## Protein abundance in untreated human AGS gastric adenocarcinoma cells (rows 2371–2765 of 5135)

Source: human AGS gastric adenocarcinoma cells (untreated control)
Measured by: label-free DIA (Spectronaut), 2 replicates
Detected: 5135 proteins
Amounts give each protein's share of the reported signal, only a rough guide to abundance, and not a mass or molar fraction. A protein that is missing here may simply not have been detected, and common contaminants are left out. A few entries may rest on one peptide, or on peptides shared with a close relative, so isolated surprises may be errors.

| Gene | Description | Amount (ppm) | Found in |
| --- | --- | --- | --- |
| TXLNA | Alpha-taxilin | 42 | 2/2 |
| CYB5A | Cytochrome b5 | 42 | 2/2 |
| ALG2 | Alpha-1,3/1,6-mannosyltransferase ALG2 | 42 | 2/2 |
| GTF2A2 | Transcription initiation factor IIA subunit 2 | 42 | 2/2 |
| SH3PXD2B | SH3 and PX domain-containing protein 2B | 42 | 2/2 |
| CHMP1B | Charged multivesicular body protein 1b | 42 | 2/2 |
| CD81 | CD81 antigen | 42 | 2/2 |
| MYO1E | Unconventional myosin-Ie | 42 | 2/2 |
| PCBP3 | Poly(rC)-binding protein 3 | 42 | 2/2 |
| TRIP6 | Thyroid receptor-interacting protein 6 | 42 | 2/2 |
| ADD3 | Gamma-adducin | 42 | 2/2 |
| SEC24D | Protein transport protein Sec24D | 41 | 2/2 |
| BUD31 | Protein BUD31 homolog | 41 | 2/2 |
| DNAJC1 | DnaJ homolog subfamily C member 1 | 41 | 2/2 |
| NSA2 | Ribosome biogenesis protein NSA2 homolog | 41 | 2/2 |
| OPTN | Optineurin | 41 | 2/2 |
| RFC2 | Replication factor C subunit 2 | 41 | 2/2 |
| NDUFB3 | NADH dehydrogenase [ubiquinone] 1 beta subcomplex subunit 3 | 41 | 2/2 |
| VWA8 | von Willebrand factor A domain-containing protein 8 | 41 | 2/2 |
| SORT1 | Sortilin | 41 | 2/2 |
| ERLIN2 | Erlin-2 | 41 | 2/2 |
| NOB1 | RNA-binding protein NOB1 | 41 | 2/2 |
| SPATA31H1 | Spermatogenesis-associated protein 31H1 | 41 | 2/2 |
| ARL6IP1 | ADP-ribosylation factor-like protein 6-interacting protein 1 | 41 | 2/2 |
| MRPS25 | Small ribosomal subunit protein mS25 | 41 | 2/2 |
| COPS6 | COP9 signalosome complex subunit 6 | 41 | 2/2 |
| RFC4 | Replication factor C subunit 4 | 41 | 2/2 |
| MPST | 3-mercaptopyruvate sulfurtransferase | 41 | 2/2 |
| NECTIN2 | Nectin-2 | 41 | 2/2 |
| NUCB2 | Nucleobindin-2 | 41 | 2/2 |
| BTD | Biotinidase | 41 | 2/2 |
| ABCF3 | ATP-binding cassette sub-family F member 3 | 41 | 2/2 |
| CHTOP | Chromatin target of PRMT1 protein | 41 | 2/2 |
| MAP7 | Ensconsin | 41 | 2/2 |
| LAMTOR5 | Ragulator complex protein LAMTOR5 | 41 | 2/2 |
| ZNF326 | DBIRD complex subunit ZNF326 | 41 | 2/2 |
| UCK2 | Uridine-cytidine kinase 2 | 41 | 2/2 |
| MAP2K4 | Dual specificity mitogen-activated protein kinase kinase 4 | 41 | 2/2 |
| NOL6 | Nucleolar protein 6 | 41 | 2/2 |
| MRPS2 | Small ribosomal subunit protein uS2m | 41 | 2/2 |
| MRPL3 | Large ribosomal subunit protein uL3m | 41 | 2/2 |
| MT-ND1 | NADH-ubiquinone oxidoreductase chain 1 | 41 | 2/2 |
| UROD | Uroporphyrinogen decarboxylase | 41 | 2/2 |
| TMEM245 | Transmembrane protein 245 | 41 | 2/2 |
| SRP19 | Signal recognition particle 19 kDa protein | 41 | 2/2 |
| RMDN1 | Regulator of microtubule dynamics protein 1 | 41 | 2/2 |
| TM7SF3 | Transmembrane 7 superfamily member 3 | 41 | 2/2 |
| WDFY1 | WD repeat and FYVE domain-containing protein 1 | 41 | 2/2 |
| MDN1 | Midasin | 41 | 2/2 |
| TMEM97 | Sigma intracellular receptor 2 | 41 | 2/2 |
| RDH13 | Retinol dehydrogenase 13 | 41 | 2/2 |
| RRP1B | Ribosomal RNA processing protein 1 homolog B | 40 | 2/2 |
| RPS6KA3 | Ribosomal protein S6 kinase alpha-3 | 40 | 2/2 |
| HCCS | Holocytochrome c-type synthase | 40 | 2/2 |
| SCAMP3 | Secretory carrier-associated membrane protein 3 | 40 | 2/2 |
| MRPL58 | Large ribosomal subunit protein mL62 | 40 | 2/2 |
| EMC3 | ER membrane protein complex subunit 3 | 40 | 2/2 |
| VPS4B | Vacuolar protein sorting-associated protein 4B | 40 | 2/2 |
| MPHOSPH6 | M-phase phosphoprotein 6 | 40 | 2/2 |
| GORASP2 | Golgi reassembly-stacking protein 2 | 40 | 2/2 |
| PLD3 | 5'-3' exonuclease PLD3 | 40 | 2/2 |
| ISOC2 | Isochorismatase domain-containing protein 2 | 40 | 2/2 |
| PTS | 6-pyruvoyl tetrahydrobiopterin synthase | 40 | 2/2 |
| TRIR | Telomerase RNA component interacting RNase | 40 | 2/2 |
| ADD1 | Alpha-adducin | 40 | 2/2 |
| RTN3 | Reticulon-3 | 40 | 2/2 |
| RNF7 | RING-box protein 2 | 40 | 2/2 |
| NUP214 | Nuclear pore complex protein Nup214 | 40 | 2/2 |
| SNAP29 | Synaptosomal-associated protein 29 | 40 | 2/2 |
| DLG1 | Disks large homolog 1 | 40 | 2/2 |
| MALT1 | Mucosa-associated lymphoid tissue lymphoma translocation protein 1 | 40 | 2/2 |
| EDC3 | Enhancer of mRNA-decapping protein 3 | 40 | 2/2 |
| SEL1L | Protein sel-1 homolog 1 | 40 | 2/2 |
| HACD3 | Very-long-chain (3R)-3-hydroxyacyl-CoA dehydratase 3 | 40 | 2/2 |
| ACY1 | Aminoacylase-1 | 40 | 2/2 |
| ATP6V1H | V-type proton ATPase subunit H | 40 | 2/2 |
| UQCRQ | Cytochrome b-c1 complex subunit 8 | 40 | 2/2 |
| FLOT1 | Flotillin-1 | 40 | 2/2 |
| TRIP10 | Cdc42-interacting protein 4 | 40 | 2/2 |
| UBA5 | Ubiquitin-like modifier-activating enzyme 5 | 40 | 2/2 |
| AKT2 | RAC-beta serine/threonine-protein kinase | 40 | 2/2 |
| ROCK1 | Rho-associated protein kinase 1 | 40 | 2/2 |
| DNTTIP2 | Deoxynucleotidyltransferase terminal-interacting protein 2 | 40 | 2/2 |
| SMC3 | Structural maintenance of chromosomes protein 3 | 40 | 2/2 |
| STX12 | Syntaxin-12 | 40 | 2/2 |
| REPS1 | RalBP1-associated Eps domain-containing protein 1 | 40 | 2/2 |
| PITHD1 | PITH domain-containing protein 1 | 40 | 2/2 |
| MMGT1 | ER membrane protein complex subunit 5 | 40 | 2/2 |
| SURF6 | Surfeit locus protein 6 | 39 | 2/2 |
| CRIP2 | Cysteine-rich protein 2 | 39 | 2/2 |
| MEMO1 | Protein MEMO1 | 39 | 2/2 |
| COPS8 | COP9 signalosome complex subunit 8 | 39 | 2/2 |
| CDK9 | Cyclin-dependent kinase 9 | 39 | 2/2 |
| TK1 | Thymidine kinase, cytosolic | 39 | 2/2 |
| TMX2 | Thioredoxin-related transmembrane protein 2 | 39 | 2/2 |
| NFYC | Nuclear transcription factor Y subunit gamma | 39 | 2/2 |
| EXOSC9 | Exosome complex component RRP45 | 39 | 2/2 |
| RALA | Ras-related protein Ral-A | 39 | 2/2 |
| ACBD3 | Golgi resident protein GCP60 | 39 | 2/2 |
| GATD1 | Glutamine amidotransferase-like class 1 domain-containing protein 1 | 39 | 2/2 |
| RUFY1 | RUN and FYVE domain-containing protein 1 | 39 | 2/2 |
| ACADSB | Short/branched chain specific acyl-CoA dehydrogenase, mitochondrial | 39 | 2/2 |
| CLPP | ATP-dependent Clp protease proteolytic subunit, mitochondrial | 39 | 2/2 |
| TSPAN1 | Tetraspanin-1 | 39 | 2/2 |
| NUMBL | Numb-like protein | 39 | 2/2 |
| PEX14 | Peroxisomal membrane protein PEX14 | 39 | 2/2 |
| UBE2T | Ubiquitin-conjugating enzyme E2 T | 39 | 2/2 |
| CCDC93 | Coiled-coil domain-containing protein 93 | 39 | 2/2 |
| NOC4L | Nucleolar complex protein 4 homolog | 39 | 2/2 |
| MRPS24 | Small ribosomal subunit protein uS3m | 39 | 2/2 |
| PLOD1 | Procollagen-lysine,2-oxoglutarate 5-dioxygenase 1 | 39 | 2/2 |
| EXOSC10 | Exosome complex component 10 | 39 | 2/2 |
| MRPS5 | Small ribosomal subunit protein uS5m | 39 | 2/2 |
| DOCK5 | Dedicator of cytokinesis protein 5 | 39 | 2/2 |
| SLC7A7 | Y+L amino acid transporter 1 | 39 | 2/2 |
| PPP2R5C | Serine/threonine-protein phosphatase 2A 56 kDa regulatory subunit gamma isoform | 39 | 2/2 |
| CYBA | Cytochrome b-245 light chain | 39 | 2/2 |
| RRAGC | Ras-related GTP-binding protein C | 39 | 2/2 |
| SF3B4 | Splicing factor 3B subunit 4 | 39 | 2/2 |
| TRIM21 | E3 ubiquitin-protein ligase TRIM21 | 39 | 2/2 |
| PRKAR1A | cAMP-dependent protein kinase type I-alpha regulatory subunit | 39 | 2/2 |
| LGALSL | Galectin-related protein | 39 | 2/2 |
| DNAJC19 | Mitochondrial import inner membrane translocase subunit TIM14 | 39 | 2/2 |
| RRM2B | Ribonucleoside-diphosphate reductase subunit M2 B | 39 | 2/2 |
| ITPR2 | Inositol 1,4,5-trisphosphate-gated calcium channel ITPR2 | 39 | 2/2 |
| PDE6D | Retinal rod rhodopsin-sensitive cGMP 3',5'-cyclic phosphodiesterase subunit delta | 39 | 2/2 |
| RBM28 | RNA-binding protein 28 | 38 | 2/2 |
| ATOX1 | Copper transport protein ATOX1 | 38 | 2/2 |
| GNG12 | Guanine nucleotide-binding protein G(I)/G(S)/G(O) subunit gamma-12 | 38 | 2/2 |
| MRPS10 | Small ribosomal subunit protein uS10m | 38 | 2/2 |
| GLRX5 | Glutaredoxin-related protein 5, mitochondrial | 38 | 2/2 |
| NOL10 | Nucleolar protein 10 | 38 | 2/2 |
| HGS | Hepatocyte growth factor-regulated tyrosine kinase substrate | 38 | 2/2 |
| GSTM4 | Glutathione S-transferase Mu 4 | 38 | 2/2 |
| BCAS2 | Pre-mRNA-splicing factor SPF27 | 38 | 2/2 |
| DESI2 | Deubiquitinase DESI2 | 38 | 2/2 |
| VPS25 | Vacuolar protein-sorting-associated protein 25 | 38 | 2/2 |
| ERCC2 | General transcription and DNA repair factor IIH helicase subunit XPD | 38 | 2/2 |
| UTP18 | U3 small nucleolar RNA-associated protein 18 homolog | 38 | 2/2 |
| NCBP2 | Nuclear cap-binding protein subunit 2 | 38 | 2/2 |
| GEMIN5 | Gem-associated protein 5 | 38 | 2/2 |
| APAF1 | Apoptotic protease-activating factor 1 | 38 | 2/2 |
| TMEM87A | Transmembrane protein 87A | 38 | 2/2 |
| WARS2 | Tryptophan--tRNA ligase, mitochondrial | 38 | 2/2 |
| GSKIP | GSK3B-interacting protein | 38 | 2/2 |
| RBM47 | RNA-binding protein 47 | 38 | 2/2 |
| CUL5 | Cullin-5 | 38 | 2/2 |
| CYTH2 | Cytohesin-2 | 38 | 2/2 |
| NDUFB10 | NADH dehydrogenase [ubiquinone] 1 beta subcomplex subunit 10 | 38 | 2/2 |
| SRSF10 | Serine/arginine-rich splicing factor 10 | 38 | 2/2 |
| RNF2 | E3 ubiquitin-protein ligase RING2 | 38 | 2/2 |
| MRPS6 | Small ribosomal subunit protein bS6m | 38 | 2/2 |
| IRF6 | Interferon regulatory factor 6 | 38 | 2/2 |
| C11orf98 | Uncharacterized protein C11orf98 | 38 | 2/2 |
| KIAA1217 | Sickle tail protein homolog | 37 | 2/2 |
| NEK7 | Serine/threonine-protein kinase Nek7 | 37 | 2/2 |
| TBL3 | Transducin beta-like protein 3 | 37 | 2/2 |
| OSBPL2 | Oxysterol-binding protein-related protein 2 | 37 | 2/2 |
| AARS2 | Alanine--tRNA ligase, mitochondrial | 37 | 2/2 |
| RAB3D | Ras-related protein Rab-3D | 37 | 2/2 |
| DCTN4 | Dynactin subunit 4 | 37 | 2/2 |
| UAP1 | UDP-N-acetylhexosamine pyrophosphorylase | 37 | 2/2 |
| SMCHD1 | Structural maintenance of chromosomes flexible hinge domain-containing protein 1 | 37 | 2/2 |
| MAPK9 | Mitogen-activated protein kinase 9 | 37 | 2/2 |
| MAP2 | Microtubule-associated protein 2 | 37 | 2/2 |
| TIMP1 | Metalloproteinase inhibitor 1 | 37 | 2/2 |
| MIPEP | Mitochondrial intermediate peptidase | 37 | 2/2 |
| GNG5B/GNG5 | Guanine nucleotide-binding protein G(I)/G(S)/G(O) subunit gamma-5B | 37 | 2/2 |
| HTATIP2 | Protein HTATIP2 | 37 | 2/2 |
| CAMK2B | Calcium/calmodulin-dependent protein kinase type II subunit beta | 37 | 2/2 |
| DECR2 | Peroxisomal 2,4-dienoyl-CoA reductase [(3E)-enoyl-CoA-producing] | 37 | 2/2 |
| GBF1 | Golgi-specific brefeldin A-resistance guanine nucleotide exchange factor 1 | 37 | 2/2 |
| KDM1A | Lysine-specific histone demethylase 1A | 37 | 2/2 |
| CRNKL1 | Crooked neck-like protein 1 | 37 | 2/2 |
| H2AX | Histone H2AX | 37 | 2/2 |
| STRN | Striatin | 37 | 2/2 |
| SH3GLB2 | Endophilin-B2 | 37 | 2/2 |
| NFYB | Nuclear transcription factor Y subunit beta | 37 | 2/2 |
| LSM12 | Protein LSM12 | 37 | 2/2 |
| SCRIB | Protein scribble homolog | 37 | 2/2 |
| DCUN1D1 | DCN1-like protein 1 | 37 | 2/2 |
| EPHA1 | Ephrin type-A receptor 1 | 37 | 2/2 |
| QNG1 | Queuosine 5'-phosphate N-glycosylase/hydrolase | 37 | 2/2 |
| SLC12A7 | Solute carrier family 12 member 7 | 37 | 2/2 |
| STK26 | Serine/threonine-protein kinase 26 | 37 | 2/2 |
| MRPS30 | Large ribosomal subunit protein mL65 | 36 | 2/2 |
| CTSH | Pro-cathepsin H | 36 | 2/2 |
| ETFB | Electron transfer flavoprotein subunit beta | 36 | 2/2 |
| FAM136A | Protein FAM136A | 36 | 2/2 |
| DYNLL2 | Dynein light chain 2, cytoplasmic | 36 | 2/2 |
| GAA | Lysosomal alpha-glucosidase | 36 | 2/2 |
| CLDN7 | Claudin-7 | 36 | 2/2 |
| MB21D2 | Nucleotidyltransferase MB21D2 | 36 | 2/2 |
| CPSF2 | Cleavage and polyadenylation specificity factor subunit 2 | 36 | 2/2 |
| THOP1 | Thimet oligopeptidase | 36 | 2/2 |
| CLDN4 | Claudin-4 | 36 | 2/2 |
| FUCA2 | Plasma alpha-L-fucosidase | 36 | 2/2 |
| SLC17A5 | Sialin | 36 | 2/2 |
| NDUFAF3 | NADH dehydrogenase [ubiquinone] 1 alpha subcomplex assembly factor 3 | 36 | 2/2 |
| SLC35A2 | UDP-galactose translocator | 36 | 2/2 |
| GTPBP1 | GTP-binding protein 1 | 36 | 2/2 |
| TNFAIP8 | Tumor necrosis factor alpha-induced protein 8 | 36 | 2/2 |
| TENM3 | Teneurin-3 | 36 | 2/2 |
| GHITM | Growth hormone-inducible transmembrane protein | 36 | 2/2 |
| FUCA1 | Tissue alpha-L-fucosidase | 36 | 2/2 |
| RRAGA | Ras-related GTP-binding protein A | 36 | 2/2 |
| DIP2B | Disco-interacting protein 2 homolog B | 36 | 2/2 |
| MRPL20 | Large ribosomal subunit protein bL20m | 36 | 2/2 |
| ACTN2 | Alpha-actinin-2 | 36 | 2/2 |
| OCLN | Occludin | 36 | 2/2 |
| SUPT4H1 | Transcription elongation factor SPT4 | 36 | 2/2 |
| NDUFA7 | NADH dehydrogenase [ubiquinone] 1 alpha subcomplex subunit 7 | 36 | 2/2 |
| ICAM1 | Intercellular adhesion molecule 1 | 36 | 2/2 |
| HEBP1 | Heme-binding protein 1 | 36 | 2/2 |
| DHX30 | ATP-dependent RNA helicase DHX30 | 36 | 2/2 |
| MRPL49 | Large ribosomal subunit protein mL49 | 36 | 2/2 |
| RFC1 | Replication factor C subunit 1 | 36 | 2/2 |
| SAFB2 | Scaffold attachment factor B2 | 36 | 2/2 |
| VRK2 | Serine/threonine-protein kinase VRK2 | 36 | 2/2 |
| CTSC | Dipeptidyl peptidase 1 | 36 | 2/2 |
| STX18 | Syntaxin-18 | 36 | 2/2 |
| GALM | Galactose mutarotase | 36 | 2/2 |
| CDC16 | Cell division cycle protein 16 homolog | 36 | 2/2 |
| STX5 | Syntaxin-5 | 36 | 2/2 |
| SLC30A7 | Zinc transporter 7 | 36 | 2/2 |
| ATP6V1F | V-type proton ATPase subunit F | 36 | 2/2 |
| DPP7 | Dipeptidyl peptidase 2 | 36 | 2/2 |
| NFS1 | Cysteine desulfurase | 35 | 2/2 |
| SCD | Stearoyl-CoA desaturase | 35 | 2/2 |
| TRA2A | Transformer-2 protein homolog alpha | 35 | 2/2 |
| SCYL1 | N-terminal kinase-like protein | 35 | 2/2 |
| SEC24B | Protein transport protein Sec24B | 35 | 2/2 |
| RAP1A | Ras-related protein Rap-1A | 35 | 2/2 |
| FAM120A | Constitutive coactivator of PPAR-gamma-like protein 1 | 35 | 2/2 |
| DAG1 | Dystroglycan 1 | 35 | 2/2 |
| FAM107B | Protein FAM107B | 35 | 2/2 |
| UQCC2 | Ubiquinol-cytochrome c reductase complex assembly factor 2 | 35 | 2/2 |
| LIPA | Lysosomal acid lipase/cholesteryl ester hydrolase | 35 | 2/2 |
| CMC1 | COX assembly mitochondrial protein homolog | 35 | 2/2 |
| SNTB1 | Beta-1-syntrophin | 35 | 2/2 |
| ROCK2 | Rho-associated protein kinase 2 | 35 | 2/2 |
| NFU1 | NFU1 iron-sulfur cluster scaffold homolog, mitochondrial | 35 | 2/2 |
| P4HA1 | Prolyl 4-hydroxylase subunit alpha-1 | 35 | 2/2 |
| TMEM214 | Transmembrane protein 214 | 35 | 2/2 |
| ACO1 | Cytoplasmic aconitate hydratase | 35 | 2/2 |
| GOLPH3L | Golgi phosphoprotein 3-like | 35 | 2/2 |
| HAT1 | Histone acetyltransferase type B catalytic subunit | 35 | 2/2 |
| MGST3 | Glutathione S-transferase 3, mitochondrial | 35 | 2/2 |
| AHCYL1 | S-adenosylhomocysteine hydrolase-like protein 1 | 35 | 2/2 |
| TNKS1BP1 | 182 kDa tankyrase-1-binding protein | 35 | 2/2 |
| TADA2B | Transcriptional adapter 2-beta | 35 | 2/2 |
| SMARCB1 | SWI/SNF-related matrix-associated actin-dependent regulator of chromatin subfamily B member 1 | 35 | 2/2 |
| ABCC1 | Multidrug resistance-associated protein 1 | 35 | 2/2 |
| INTS13 | Integrator complex subunit 13 | 35 | 2/2 |
| AGPAT2 | 1-acyl-sn-glycerol-3-phosphate acyltransferase beta | 35 | 2/2 |
| DFFA | DNA fragmentation factor subunit alpha | 35 | 2/2 |
| NUP160 | Nuclear pore complex protein Nup160 | 35 | 2/2 |
| RTF1 | RNA polymerase-associated protein RTF1 homolog | 35 | 2/2 |
| PFDN4 | Prefoldin subunit 4 | 35 | 2/2 |
| VTI1B | Vesicle transport through interaction with t-SNAREs homolog 1B | 35 | 2/2 |
| POLA1 | DNA polymerase alpha catalytic subunit | 35 | 2/2 |
| PLRG1 | Pleiotropic regulator 1 | 35 | 2/2 |
| SEC24A | Protein transport protein Sec24A | 35 | 2/2 |
| RETSAT | All-trans-retinol 13,14-reductase | 35 | 2/2 |
| ZNF560 | Zinc finger protein 560 | 35 | 2/2 |
| EXOSC5 | Exosome complex component RRP46 | 35 | 2/2 |
| BMS1 | Ribosome biogenesis protein BMS1 homolog | 35 | 2/2 |
| CNBP | CCHC-type zinc finger nucleic acid binding protein | 35 | 2/2 |
| LYZ | Lysozyme C | 35 | 2/2 |
| MAK16 | Protein MAK16 homolog | 35 | 2/2 |
| UBE2G2 | Ubiquitin-conjugating enzyme E2 G2 | 35 | 2/2 |
| SMARCE1 | SWI/SNF-related matrix-associated actin-dependent regulator of chromatin subfamily E member 1 | 35 | 2/2 |
| PLEK2 | Pleckstrin-2 | 35 | 2/2 |
| DDX52 | Probable ATP-dependent RNA helicase DDX52 | 35 | 2/2 |
| TRMT1L | tRNA (guanine(27)-N(2))-dimethyltransferase | 35 | 2/2 |
| RBBP5 | Retinoblastoma-binding protein 5 | 35 | 2/2 |
| MOSPD2 | Motile sperm domain-containing protein 2 | 34 | 2/2 |
| COX6C | Cytochrome c oxidase subunit 6C | 34 | 2/2 |
| HINT2 | Adenosine 5'-monophosphoramidase HINT2 | 34 | 2/2 |
| ARHGEF6 | Rho guanine nucleotide exchange factor 6 | 34 | 2/2 |
| SUN1 | SUN domain-containing protein 1 | 34 | 2/2 |
| BABAM2 | BRISC and BRCA1-A complex member 2 | 34 | 2/2 |
| OSBPL10 | Oxysterol-binding protein-related protein 10 | 34 | 2/2 |
| PPAN | Suppressor of SWI4 1 homolog | 34 | 2/2 |
| ASTN1 | Astrotactin-1 | 34 | 2/2 |
| SETD7 | Histone-lysine N-methyltransferase SETD7 | 34 | 2/2 |
| GPX8 | Probable glutathione peroxidase 8 | 34 | 2/2 |
| YLPM1 | YLP motif-containing protein 1 | 34 | 2/2 |
| MRPL2 | Large ribosomal subunit protein uL2m | 34 | 2/2 |
| STX17 | Syntaxin-17 | 34 | 2/2 |
| PELO | Protein pelota homolog | 34 | 2/2 |
| POP7 | Ribonuclease P protein subunit p20 | 34 | 2/2 |
| PFKM | ATP-dependent 6-phosphofructokinase, muscle type | 34 | 2/2 |
| MIA2 | Melanoma inhibitory activity protein 2 | 34 | 2/2 |
| DHX16 | Pre-mRNA-splicing factor ATP-dependent RNA helicase DHX16 | 34 | 2/2 |
| TP53RK | EKC/KEOPS complex subunit TP53RK | 34 | 2/2 |
| SARS2 | Serine--tRNA ligase, mitochondrial | 34 | 2/2 |
| FKBP8 | Peptidyl-prolyl cis-trans isomerase FKBP8 | 34 | 2/2 |
| DTX3L | E3 ubiquitin-protein ligase DTX3L | 34 | 2/2 |
| HMGCL | Hydroxymethylglutaryl-CoA lyase, mitochondrial | 34 | 2/2 |
| YIPF3 | Protein YIPF3 | 34 | 2/2 |
| PDHX | Pyruvate dehydrogenase protein X component, mitochondrial | 34 | 2/2 |
| ATP5MK | ATP synthase F(0) complex subunit k, mitochondrial | 34 | 2/2 |
| COPS5 | COP9 signalosome complex subunit 5 | 34 | 2/2 |
| PRPF38B | Pre-mRNA-splicing factor 38B | 34 | 2/2 |
| AQR | RNA helicase aquarius | 34 | 2/2 |
| PARVA | Alpha-parvin | 34 | 2/2 |
| EGLN1 | Egl nine homolog 1 | 34 | 2/2 |
| MTX1 | Metaxin-1 | 34 | 2/2 |
| GDF15 | Growth/differentiation factor 15 | 34 | 2/2 |
| MCUR1 | Mitochondrial calcium uniporter regulator 1 | 34 | 2/2 |
| UQCRH | Cytochrome b-c1 complex subunit 6, mitochondrial | 34 | 2/2 |
| TRMT6 | tRNA (adenine(58)-N(1))-methyltransferase non-catalytic subunit TRM6 | 34 | 2/2 |
| ASH2L | Set1/Ash2 histone methyltransferase complex subunit ASH2 | 34 | 2/2 |
| GTF2B | Transcription initiation factor IIB | 34 | 2/2 |
| NDUFS4 | NADH dehydrogenase [ubiquinone] iron-sulfur protein 4, mitochondrial | 34 | 2/2 |
| NUP85 | Nuclear pore complex protein Nup85 | 34 | 2/2 |
| GEMIN4 | Gem-associated protein 4 | 33 | 2/2 |
| WIPI2 | WD repeat domain phosphoinositide-interacting protein 2 | 33 | 2/2 |
| MYD88 | Myeloid differentiation primary response protein MyD88 | 33 | 2/2 |
| PLEKHA5 | Pleckstrin homology domain-containing family A member 5 | 33 | 2/2 |
| NOP53 | Ribosome biogenesis protein NOP53 | 33 | 2/2 |
| YIPF4 | Protein YIPF4 | 33 | 2/2 |
| EMC4 | ER membrane protein complex subunit 4 | 33 | 2/2 |
| ASL | Argininosuccinate lyase | 33 | 2/2 |
| PCCB | Propionyl-CoA carboxylase beta chain, mitochondrial | 33 | 2/2 |
| TNPO3 | Transportin-3 | 33 | 2/2 |
| DLGAP4 | Disks large-associated protein 4 | 33 | 2/2 |
| RABGAP1 | Rab GTPase-activating protein 1 | 33 | 2/2 |
| FRG1 | Protein FRG1 | 33 | 2/2 |
| USP47 | Ubiquitin carboxyl-terminal hydrolase 47 | 33 | 2/2 |
| SLC25A20 | Mitochondrial carnitine/acylcarnitine carrier protein | 33 | 2/2 |
| INPPL1 | Phosphatidylinositol 3,4,5-trisphosphate 5-phosphatase 2 | 33 | 2/2 |
| CHAMP1 | Chromosome alignment-maintaining phosphoprotein 1 | 33 | 2/2 |
| GALK1 | Galactokinase | 33 | 2/2 |
| WDR6 | tRNA (34-2'-O)-methyltransferase regulator WDR6 | 33 | 2/2 |
| CNOT9 | CCR4-NOT transcription complex subunit 9 | 33 | 2/2 |
| GADD45GIP1 | Large ribosomal subunit protein mL64 | 33 | 2/2 |
| RBM27 | RNA-binding protein 27 | 33 | 2/2 |
| UBE2V2 | Ubiquitin-conjugating enzyme E2 variant 2 | 33 | 2/2 |
| PRCP | Lysosomal Pro-X carboxypeptidase | 33 | 2/2 |
| GTF3C3 | General transcription factor 3C polypeptide 3 | 33 | 2/2 |
| LLPH | Protein LLP homolog | 33 | 2/2 |
| KCT2 | Keratinocyte-associated transmembrane protein 2 | 33 | 2/2 |
| TMED1 | Transmembrane emp24 domain-containing protein 1 | 33 | 2/2 |
| PNPO | Pyridoxine-5'-phosphate oxidase | 33 | 2/2 |
| FHIP2A | FHF complex subunit HOOK interacting protein 2A | 33 | 2/2 |
| DMAC2L | ATP synthase subunit s, mitochondrial | 33 | 2/2 |
| CELF2 | CUGBP Elav-like family member 2 | 33 | 2/2 |
| PROCR | Endothelial protein C receptor | 33 | 2/2 |
| JTB | Protein JTB | 33 | 2/2 |
| MMUT | Methylmalonyl-CoA mutase, mitochondrial | 33 | 2/2 |
| CD99 | CD99 antigen | 33 | 2/2 |
| CYP51A1 | Lanosterol 14-alpha demethylase | 33 | 2/2 |
| RGS3 | Regulator of G-protein signaling 3 | 33 | 2/2 |
| NDUFS5 | NADH dehydrogenase [ubiquinone] iron-sulfur protein 5 | 33 | 2/2 |
| PDLIM2 | PDZ and LIM domain protein 2 | 33 | 2/2 |
| YARS2 | Tyrosine--tRNA ligase, mitochondrial | 33 | 2/2 |
| MBD3 | Methyl-CpG-binding domain protein 3 | 33 | 2/2 |
| TUBA4A | Tubulin alpha-4A chain | 33 | 2/2 |
| AAMP | Angio-associated migratory cell protein | 33 | 2/2 |
| ALDH6A1 | Methylmalonate-semialdehyde/malonate-semialdehyde dehydrogenase [acylating], mitochondrial | 33 | 2/2 |
| METAP2 | Methionine aminopeptidase 2 | 33 | 2/2 |
| EXOC5 | Exocyst complex component 5 | 32 | 2/2 |
| CLPB | Mitochondrial disaggregase | 32 | 2/2 |
| MAP7D1 | MAP7 domain-containing protein 1 | 32 | 2/2 |
| PBXIP1 | Pre-B-cell leukemia transcription factor-interacting protein 1 | 32 | 2/2 |
| CLCC1 | Chloride channel CLIC-like protein 1 | 32 | 2/2 |
| TYMP | Thymidine phosphorylase | 32 | 2/2 |
| PHAX | Phosphorylated adapter RNA export protein | 32 | 2/2 |
| PARP14 | Protein mono-ADP-ribosyltransferase PARP14 | 32 | 2/2 |
| RABL6 | Rab-like protein 6 | 32 | 2/2 |
| SAAL1 | Protein SAAL1 | 32 | 2/2 |
| MIA3 | Transport and Golgi organization protein 1 homolog | 32 | 2/2 |
| ERMP1 | Endoplasmic reticulum metallopeptidase 1 | 32 | 2/2 |
| HK2 | Hexokinase-2 | 32 | 2/2 |
| VAMP3 | Vesicle-associated membrane protein 3 | 32 | 2/2 |
| FAM91A1 | Protein FAM91A1 | 32 | 2/2 |
| HIBCH | 3-hydroxyisobutyryl-CoA hydrolase, mitochondrial | 32 | 2/2 |
| ANKRD17 | Ankyrin repeat domain-containing protein 17 | 32 | 2/2 |
| IL1R1 | Interleukin-1 receptor type 1 | 32 | 1/2 |
| MRPS35 | Small ribosomal subunit protein mS35 | 32 | 2/2 |
| MPHOSPH10 | U3 small nucleolar ribonucleoprotein protein MPP10 | 32 | 2/2 |
| ARHGAP35 | Rho GTPase-activating protein 35 | 32 | 2/2 |
| PURB | Transcriptional regulator protein Pur-beta | 32 | 2/2 |
| TMEM263 | Transmembrane protein 263 | 32 | 2/2 |
| GNL2 | Nucleolar GTP-binding protein 2 | 32 | 2/2 |
| CHCHD4 | Mitochondrial intermembrane space import and assembly protein 40 | 32 | 2/2 |
| QRICH1 | Transcriptional regulator QRICH1 | 32 | 2/2 |
| BLMH | Bleomycin hydrolase | 32 | 2/2 |
| PRRC1 | Protein PRRC1 | 32 | 2/2 |
| POLR1G | DNA-directed RNA polymerase I subunit RPA34 | 32 | 2/2 |
| LARS2 | Leucine--tRNA ligase, mitochondrial | 32 | 2/2 |
| DRP2 | Dystrophin-related protein 2 | 32 | 2/2 |
| UTP6 | U3 small nucleolar RNA-associated protein 6 homolog | 32 | 2/2 |